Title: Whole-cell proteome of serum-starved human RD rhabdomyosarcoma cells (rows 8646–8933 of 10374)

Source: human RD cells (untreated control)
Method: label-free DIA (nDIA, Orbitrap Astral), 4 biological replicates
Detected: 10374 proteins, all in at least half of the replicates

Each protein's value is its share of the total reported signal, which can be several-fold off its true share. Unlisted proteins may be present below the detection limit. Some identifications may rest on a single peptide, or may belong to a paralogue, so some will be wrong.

CUEDC1 (CUE domain-containing protein 1)	3.3 ppm
TRAF4 (TNF receptor-associated factor 4)	3.3 ppm
TGFBR3 (Transforming growth factor beta receptor type 3)	3.3 ppm
SH3BP5L (SH3 domain-binding protein 5-like)	3.3 ppm
RAD51B (DNA repair protein RAD51 homolog 2)	3.3 ppm
EXO1 (Exonuclease 1)	3.3 ppm
POC1A (POC1 centriolar protein homolog A)	3.3 ppm
TFPI2 (Tissue factor pathway inhibitor 2)	3.3 ppm
ZRSR2 (U2 small nuclear ribonucleoprotein auxiliary factor 35 kDa subunit-related protein 2)	3.3 ppm
TRAK2 (Trafficking kinesin-binding protein 2)	3.3 ppm
TNFRSF1A (Tumor necrosis factor receptor superfamily member 1A)	3.3 ppm
ZNF460 (Zinc finger protein 460)	3.3 ppm
SLC25A53 (Solute carrier family 25 member 53)	3.3 ppm
EZH1 (Histone-lysine N-methyltransferase EZH1)	3.3 ppm
VAV3 (Guanine nucleotide exchange factor VAV3)	3.3 ppm
FAM50B (Protein FAM50B)	3.3 ppm
PBLD (Phenazine biosynthesis-like domain-containing protein)	3.3 ppm
ATP2A3 (Sarcoplasmic/endoplasmic reticulum calcium ATPase 3)	3.3 ppm
WHR1 (Winged helix repair factor 1)	3.3 ppm
UBE2E3 (Ubiquitin-conjugating enzyme E2 E3)	3.3 ppm
FBXL4 (F-box/LRR-repeat protein 4)	3.3 ppm
TGDS (dTDP-D-glucose 4,6-dehydratase)	3.3 ppm
POPDC3 (Popeye domain-containing protein 3)	3.3 ppm
PDE2A (cGMP-dependent 3',5'-cyclic phosphodiesterase)	3.3 ppm
SNN (Stannin)	3.3 ppm
LRRC28 (Leucine-rich repeat-containing protein 28)	3.3 ppm
CHDH (Choline dehydrogenase, mitochondrial)	3.3 ppm
TPK1 (Thiamine pyrophosphokinase 1)	3.3 ppm
G2E3 (G2/M phase-specific E3 ubiquitin-protein ligase)	3.3 ppm
MCTP2 (Multiple C2 and transmembrane domain-containing protein 2)	3.3 ppm
PTX3 (Pentraxin-related protein PTX3)	3.3 ppm
UBE2D4 (Ubiquitin-conjugating enzyme E2 D4)	3.3 ppm
RASSF2 (Ras association domain-containing protein 2)	3.3 ppm
FGF13 (Fibroblast growth factor 13)	3.3 ppm
CTC1 (CST complex subunit CTC1)	3.3 ppm
SINHCAF (SIN3-HDAC complex-associated factor)	3.3 ppm
SNRNP48 (U11/U12 small nuclear ribonucleoprotein 48 kDa protein)	3.3 ppm
KLF5 (Krueppel-like factor 5)	3.3 ppm
CDKN1B (Cyclin-dependent kinase inhibitor 1B)	3.3 ppm
BTBD1 (BTB/POZ domain-containing protein 1)	3.3 ppm
SPRED2 (Sprouty-related, EVH1 domain-containing protein 2)	3.3 ppm
STEAP2 (Metalloreductase STEAP2)	3.3 ppm
PCGF3 (Polycomb group RING finger protein 3)	3.3 ppm
CENATAC (Centrosomal AT-AC splicing factor)	3.2 ppm
PRUNE2 (Protein prune homolog 2)	3.2 ppm
NFE2L1 (Endoplasmic reticulum membrane sensor NFE2L1)	3.2 ppm
HPCAL4 (Hippocalcin-like protein 4)	3.2 ppm
LHFPL2 (LHFPL tetraspan subfamily member 2 protein)	3.2 ppm
C6orf89 (Bombesin receptor-activated protein C6orf89)	3.2 ppm
MAN1C1 (Mannosyl-oligosaccharide 1,2-alpha-mannosidase IC)	3.2 ppm
SCMH1 (Polycomb protein SCMH1)	3.2 ppm
ZFP41 (Zinc finger protein 41 homolog)	3.2 ppm
RGS16 (Regulator of G-protein signaling 16)	3.2 ppm
JMJD7 (Bifunctional peptidase and (3S)-lysyl hydroxylase JMJD7)	3.2 ppm
CCDC80 (Coiled-coil domain-containing protein 80)	3.2 ppm
IRX2 (Iroquois-class homeodomain protein IRX-2)	3.2 ppm
UVSSA (UV-stimulated scaffold protein A)	3.2 ppm
TATDN2 (3'-5' RNA nuclease TATDN2)	3.2 ppm
PIGA (Phosphatidylinositol N-acetylglucosaminyltransferase subunit A)	3.2 ppm
TAF11 (Transcription initiation factor TFIID subunit 11)	3.2 ppm
FBLN2 (Fibulin-2)	3.2 ppm
ZNF3 (Zinc finger protein 3)	3.2 ppm
APBA2 (Amyloid-beta A4 precursor protein-binding family A member 2)	3.2 ppm
PRADC1 (Protease-associated domain-containing protein 1)	3.2 ppm
KLF16 (Krueppel-like factor 16)	3.2 ppm
VAV1 (Proto-oncogene vav)	3.2 ppm
ZNF518A (Zinc finger protein 518A)	3.2 ppm
APBA3 (Amyloid-beta A4 precursor protein-binding family A member 3)	3.2 ppm
ZNF791 (Zinc finger protein 791)	3.2 ppm
FAM53B (Protein FAM53B)	3.2 ppm
SEMA7A (Semaphorin-7A)	3.2 ppm
GCNT1 (Beta-1,3-galactosyl-O-glycosyl-glycoprotein beta-1,6-N-acetylglucosaminyltransferase)	3.2 ppm
KLHL24 (Kelch-like protein 24)	3.2 ppm
C6orf136 (Uncharacterized protein C6orf136)	3.2 ppm
KIF4B (Chromosome-associated kinesin KIF4B)	3.2 ppm, found in 3 of 4
ZCCHC7 (Zinc finger CCHC domain-containing protein 7)	3.2 ppm
RNF130 (E3 ubiquitin-protein ligase RNF130)	3.2 ppm
RASA4B (Ras GTPase-activating protein 4B)	3.2 ppm
COL1A2 (Collagen alpha-2(I) chain)	3.2 ppm, found in 3 of 4
PAN3 (PAN2-PAN3 deadenylation complex subunit PAN3)	3.2 ppm
BOC (Brother of CDO)	3.2 ppm
GPRC5C (G-protein coupled receptor family C group 5 member C)	3.2 ppm
PLPP6 (Polyisoprenoid diphosphate/phosphate phosphohydrolase PLPP6)	3.2 ppm
UNKL (Putative E3 ubiquitin-protein ligase UNKL)	3.2 ppm, found in 3 of 4
CDKN1C (Cyclin-dependent kinase inhibitor 1C)	3.2 ppm
ZFP30 (Zinc finger protein 30 homolog)	3.2 ppm
SDHAF4 (Succinate dehydrogenase assembly factor 4, mitochondrial)	3.2 ppm
TNFAIP8L3 (Tumor necrosis factor alpha-induced protein 8-like protein 3)	3.2 ppm
STON1 (Stonin-1)	3.2 ppm
VPS26C (Vacuolar protein sorting-associated protein 26C)	3.2 ppm
MLPH (Melanophilin)	3.2 ppm
ZNG1C/ZNG1E (Zinc-regulated GTPase metalloprotein activator 1C)	3.2 ppm
RAB3IL1 (Guanine nucleotide exchange factor for Rab-3A)	3.2 ppm
ARHGEF3 (Rho guanine nucleotide exchange factor 3)	3.2 ppm
CRLS1 (Cardiolipin synthase (CMP-forming))	3.2 ppm
GATA2 (Endothelial transcription factor GATA-2)	3.2 ppm
ZNF532 (Zinc finger protein 532)	3.2 ppm
SDC3 (Syndecan-3)	3.2 ppm
PPP2R3B (Serine/threonine-protein phosphatase 2A regulatory subunit B'' subunit beta)	3.2 ppm
KCTD18 (BTB/POZ domain-containing protein KCTD18)	3.2 ppm
NR2F1 (COUP transcription factor 1)	3.2 ppm
ZNF514 (Zinc finger protein 514)	3.2 ppm
FNIP1 (Folliculin-interacting protein 1)	3.2 ppm
NAB1 (NGFI-A-binding protein 1)	3.2 ppm
PHC1 (Polyhomeotic-like protein 1)	3.1 ppm
FGFRL1 (Fibroblast growth factor receptor-like 1)	3.1 ppm
KCTD7 (BTB/POZ domain-containing protein KCTD7)	3.1 ppm
PEX12 (Peroxisome assembly protein 12)	3.1 ppm
ZNF675 (Zinc finger protein 675)	3.1 ppm
ZNF189 (Zinc finger protein 189)	3.1 ppm
BBS1 (BBSome complex member BBS1)	3.1 ppm
IPP (Actin-binding protein IPP)	3.1 ppm
SC5D (Lathosterol oxidase)	3.1 ppm
TRIM37 (E3 ubiquitin-protein ligase TRIM37)	3.1 ppm
CDNF (Cerebral dopamine neurotrophic factor)	3.1 ppm
CFI (Complement factor I)	3.1 ppm
SETD5 (Histone-lysine N-methyltransferase SETD5)	3.1 ppm
WNK3 (Serine/threonine-protein kinase WNK3)	3.1 ppm
ZNF2 (Zinc finger protein 2)	3.1 ppm, found in 3 of 4
NBEA (Neurobeachin)	3.1 ppm
FGFR1 (Fibroblast growth factor receptor 1)	3.1 ppm
HSD17B8 ((3R)-3-hydroxyacyl-CoA dehydrogenase)	3.1 ppm
NEO1 (Neogenin)	3.1 ppm
DUSP13B (Dual specificity protein phosphatase 13B)	3.1 ppm
DHX58 (ATP-dependent RNA helicase DHX58)	3.1 ppm
PACC1 (Proton-activated chloride channel)	3.1 ppm
ADGRL1 (Adhesion G protein-coupled receptor L1)	3.1 ppm
PCDHGA9 (Protocadherin gamma-A9)	3.1 ppm
FAM135A (Protein FAM135A)	3.1 ppm
LSM11 (U7 snRNA-associated Sm-like protein LSm11)	3.1 ppm
PCDH15 (Protocadherin-15)	3.1 ppm
ELMO1 (Engulfment and cell motility protein 1)	3.1 ppm
ABITRAM (Protein Abitram)	3.1 ppm
TDRP (Testis development-related protein)	3.1 ppm
SPRING1 (SREBP regulating gene protein)	3.1 ppm
ITGB1BP1 (Integrin beta-1-binding protein 1)	3.1 ppm
CLDN4 (Claudin-4)	3.1 ppm
TINF2 (TERF1-interacting nuclear factor 2)	3.1 ppm
TMEM208 (Transmembrane protein 208)	3.1 ppm
ARV1 (Protein ARV1)	3.1 ppm
FBXO17 (F-box only protein 17)	3.1 ppm
CCDC66 (Coiled-coil domain-containing protein 66)	3.1 ppm, found in 2 of 4
ZNF417 (Zinc finger protein 417)	3.1 ppm
CSGALNACT2 (Chondroitin sulfate N-acetylgalactosaminyltransferase 2)	3.1 ppm
CSRP3 (Cysteine and glycine-rich protein 3)	3.1 ppm
TOGARAM2 (TOG array regulator of axonemal microtubules protein 2)	3.1 ppm
R3HDM4 (R3H domain-containing protein 4)	3.1 ppm
SPTB (Spectrin beta chain, erythrocytic)	3.1 ppm
ATP13A2 (Polyamine-transporting ATPase 13A2)	3.1 ppm
EPB41L4B (Band 4.1-like protein 4B)	3.1 ppm
BTG1 (Protein BTG1)	3.1 ppm
HEYL (Hairy/enhancer-of-split related with YRPW motif-like protein)	3.1 ppm
PCSK5 (Proprotein convertase subtilisin/kexin type 5)	3.1 ppm
PIK3CB (Phosphatidylinositol 4,5-bisphosphate 3-kinase catalytic subunit beta isoform)	3.1 ppm
ZBTB34 (Zinc finger and BTB domain-containing protein 34)	3.1 ppm
SCN11A (Sodium channel protein type 11 subunit alpha)	3 ppm
DIPK1A (Divergent protein kinase domain 1A)	3 ppm
RTL6 (Retrotransposon Gag-like protein 6)	3 ppm
WDR53 (WD repeat-containing protein 53)	3 ppm
OGDHL (2-oxoglutarate dehydrogenase-like, mitochondrial)	3 ppm
LMO4 (LIM domain transcription factor LMO4)	3 ppm
FANCC (Fanconi anemia group C protein)	3 ppm
KIF5A (Kinesin heavy chain isoform 5A)	3 ppm
GPR161 (G-protein coupled receptor 161)	3 ppm
NAGPA (N-acetylglucosamine-1-phosphodiester alpha-N-acetylglucosaminidase)	3 ppm
FAM89B (Leucine repeat adapter protein 25)	3 ppm
CSPP1 (Centrosome and spindle pole-associated protein 1)	3 ppm
ALDH1A3 (Retinaldehyde dehydrogenase 3)	3 ppm, found in 3 of 4
MAGEA2 (Melanoma-associated antigen 2)	3 ppm
ZNF10 (Zinc finger protein 10)	3 ppm
FAM13A (Protein FAM13A)	3 ppm
CAMK2B (Calcium/calmodulin-dependent protein kinase type II subunit beta)	3 ppm
REST (RE1-silencing transcription factor)	3 ppm
VWA1 (von Willebrand factor A domain-containing protein 1)	3 ppm
RPGRIP1L (Protein fantom)	3 ppm
PGBD5 (PiggyBac transposable element-derived protein 5)	3 ppm
SENP2 (Sentrin-specific protease 2)	3 ppm
ZNF114 (Zinc finger protein 114)	3 ppm
FAM204A (Protein FAM204A)	3 ppm
C9orf40 (Uncharacterized protein C9orf40)	3 ppm
FBXO10 (F-box only protein 10)	3 ppm
ST3GAL2 (CMP-N-acetylneuraminate-beta-galactosamide-alpha-2,3-sialyltransferase 2)	3 ppm
PAX6 (Paired box protein Pax-6)	3 ppm
TMCC2 (Transmembrane and coiled-coil domains protein 2)	3 ppm
KRT5 (Keratin, type II cytoskeletal 5)	3 ppm
BRMS1 (Breast cancer metastasis-suppressor 1)	3 ppm
FAAP24 (Fanconi anemia core complex-associated protein 24)	3 ppm
CBFA2T2 (Protein CBFA2T2)	3 ppm
DMTF1 (Cyclin-D-binding Myb-like transcription factor 1)	3 ppm
TRDMT1 (tRNA (cytosine(38)-C(5))-methyltransferase)	3 ppm, found in 3 of 4
LURAP1L (Leucine rich adaptor protein 1-like)	3 ppm
ABHD15 (Protein ABHD15)	3 ppm
IP6K2 (Inositol hexakisphosphate kinase 2)	3 ppm
ZFP82 (Zinc finger protein 82 homolog)	3 ppm
UPF3A (Regulator of nonsense transcripts 3A)	3 ppm
THAP3 (THAP domain-containing protein 3)	3 ppm
LPAR2 (Lysophosphatidic acid receptor 2)	3 ppm
PHTF2 (Protein PHTF2)	2.9 ppm
PLEKHB2 (Pleckstrin homology domain-containing family B member 2)	2.9 ppm
IFT43 (Intraflagellar transport protein 43 homolog)	2.9 ppm
SLC46A1 (Proton-coupled folate transporter)	2.9 ppm
MCPH1 (Microcephalin)	2.9 ppm
SCN2A (Sodium channel protein type 2 subunit alpha)	2.9 ppm
TRPV4 (Transient receptor potential cation channel subfamily V member 4)	2.9 ppm
LIAS (Lipoyl synthase, mitochondrial)	2.9 ppm
MAPK6 (Mitogen-activated protein kinase 6)	2.9 ppm
SERPINF1 (Pigment epithelium-derived factor)	2.9 ppm
COL11A2 (Collagen alpha-2(XI) chain)	2.9 ppm
RAD51D (DNA repair protein RAD51 homolog 4)	2.9 ppm
IL4R (Interleukin-4 receptor subunit alpha)	2.9 ppm
GPATCH2L (G patch domain-containing protein 2-like)	2.9 ppm
NUDT18 (8-oxo-dGDP phosphatase NUDT18)	2.9 ppm
ANKLE1 (Ankyrin repeat and LEM domain-containing protein 1)	2.9 ppm
PRR14 (Proline-rich protein 14)	2.9 ppm
ZNF518B (Zinc finger protein 518B)	2.9 ppm
STARD4 (StAR-related lipid transfer protein 4)	2.9 ppm
MYBL1 (Myb-related protein A)	2.9 ppm
MAP7 (Ensconsin)	2.9 ppm
CCDC110 (Coiled-coil domain-containing protein 110)	2.9 ppm, found in 3 of 4
ZNF184 (Zinc finger protein 184)	2.9 ppm
ZKSCAN3 (Zinc finger protein with KRAB and SCAN domains 3)	2.9 ppm, found in 3 of 4
DBF4 (Protein DBF4 homolog A)	2.9 ppm
N4BP3 (NEDD4-binding protein 3)	2.9 ppm
GTDC1 (tRNA-queuosine alpha-mannosyltransferase)	2.9 ppm
CORO6 (Coronin-6)	2.9 ppm
SYNPO2L (Synaptopodin 2-like protein)	2.9 ppm
ZNF282 (Zinc finger protein 282)	2.9 ppm, found in 3 of 4
PKNOX2 (Homeobox protein PKNOX2)	2.9 ppm
PEX26 (Peroxisome assembly protein 26)	2.9 ppm
TMEM242 (Transmembrane protein 242)	2.9 ppm
CASP8AP2 (CASP8-associated protein 2)	2.9 ppm
NIPA1 (Magnesium transporter NIPA1)	2.9 ppm
EME1 (Structure-specific endonuclease subunit EME1)	2.9 ppm
GJC1 (Gap junction gamma-1 protein)	2.9 ppm
TRPM7 (Transient receptor potential cation channel subfamily M member 7)	2.9 ppm
PAX3 (Paired box protein Pax-3)	2.9 ppm
SLC35E2B (Solute carrier family 35 member E2B)	2.9 ppm
KLHL8 (Kelch-like protein 8)	2.9 ppm
POC1B (POC1 centriolar protein homolog B)	2.9 ppm
SOCS2 (Suppressor of cytokine signaling 2)	2.9 ppm
MUSTN1 (Musculoskeletal embryonic nuclear protein 1)	2.9 ppm
RILPL2 (RILP-like protein 2)	2.9 ppm
ZNF12 (Zinc finger protein 12)	2.9 ppm
C15orf39 (Uncharacterized protein C15orf39)	2.9 ppm
PHF20 (PHD finger protein 20)	2.9 ppm
CNIH3 (Protein cornichon homolog 3)	2.9 ppm
RPL22L1 (Ribosomal protein eL22-like)	2.9 ppm
ZNF691 (Zinc finger protein 691)	2.9 ppm
KAT6B (Histone acetyltransferase KAT6B)	2.9 ppm
RILP (Rab-interacting lysosomal protein)	2.9 ppm
TNFAIP8L1 (Tumor necrosis factor alpha-induced protein 8-like protein 1)	2.9 ppm
MIDN (Midnolin)	2.9 ppm
FZD6 (Frizzled-6)	2.9 ppm
PABPC4L (Polyadenylate-binding protein 4-like)	2.9 ppm
C2CD2 (C2 domain-containing protein 2)	2.9 ppm
HYCC2 (Hyccin 2)	2.9 ppm
FMNL1 (Formin-like protein 1)	2.9 ppm
DEF8 (Differentially expressed in FDCP 8 homolog)	2.9 ppm
INO80D (INO80 complex subunit D)	2.9 ppm
CDKN1A (Cyclin-dependent kinase inhibitor 1)	2.9 ppm
ETNK2 (Ethanolamine kinase 2)	2.8 ppm
ZNF708 (Zinc finger protein 708)	2.8 ppm
INO80B (INO80 complex subunit B)	2.8 ppm
RBL2 (Retinoblastoma-like protein 2)	2.8 ppm
FRS2 (Fibroblast growth factor receptor substrate 2)	2.8 ppm
DKK2 (Dickkopf-related protein 2)	2.8 ppm
ZNF550 (Zinc finger protein 550)	2.8 ppm
ANAPC15 (Anaphase-promoting complex subunit 15)	2.8 ppm
GRK3 (G protein-coupled receptor kinase 3)	2.8 ppm
PCDHA6 (Protocadherin alpha-6)	2.8 ppm
SLC6A15 (Sodium-dependent neutral amino acid transporter B(0)AT2)	2.8 ppm
YIPF2 (Protein YIPF2)	2.8 ppm
TBC1D32 (Protein broad-minded)	2.8 ppm
LRCH2 (Leucine-rich repeat and calponin homology domain-containing protein 2)	2.8 ppm
ORMDL3 (ORM1-like protein 3)	2.8 ppm
TICAM1 (TIR domain-containing adapter molecule 1)	2.8 ppm
BMP1 (Bone morphogenetic protein 1)	2.8 ppm
BCDIN3D (RNA 5'-monophosphate methyltransferase)	2.8 ppm
DALRD3 (DALR anticodon-binding domain-containing protein 3)	2.8 ppm
ZNF829 (Zinc finger protein 829)	2.8 ppm
FKTN (Ribitol-5-phosphate transferase FKTN)	2.8 ppm
RNF115 (E3 ubiquitin-protein ligase RNF115)	2.8 ppm
MAGEF1 (Melanoma-associated antigen F1)	2.8 ppm
TMEM54 (Transmembrane protein 54)	2.8 ppm
MFSD8 (Major facilitator superfamily domain-containing protein 8)	2.8 ppm
LGR4 (Leucine-rich repeat-containing G-protein coupled receptor 4)	2.8 ppm, found in 3 of 4
SCN9A (Sodium channel protein type 9 subunit alpha)	2.8 ppm
RIMKLB (Beta-citrylglutamate synthase B)	2.8 ppm